# NUP152, Nucleoporin NUP152 in Chaetomium thermophilum

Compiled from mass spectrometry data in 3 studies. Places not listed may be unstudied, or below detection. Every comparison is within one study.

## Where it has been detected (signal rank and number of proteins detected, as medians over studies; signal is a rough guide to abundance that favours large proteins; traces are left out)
- mycelium; #810 of 3700 (1 study)
- cultured cells; #1400 of 5000 (1 study)

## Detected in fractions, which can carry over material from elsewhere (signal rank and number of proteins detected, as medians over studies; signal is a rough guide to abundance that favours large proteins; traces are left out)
- cultured cells, high-molecular-weight SEC fractions; #840 of 3000 (1 study)